## Rattus norvegicus Zfp541 (Zinc finger protein 541) [D3Z8I0]

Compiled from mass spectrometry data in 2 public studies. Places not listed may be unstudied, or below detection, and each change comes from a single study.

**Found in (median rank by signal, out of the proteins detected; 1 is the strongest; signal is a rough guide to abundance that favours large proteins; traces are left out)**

• spermatids — rank 1900 of 4200 (1 study)
• spermatocytes — rank 2100 of 4300 (1 study)
• testis — rank 3400 of 5600 (1 study)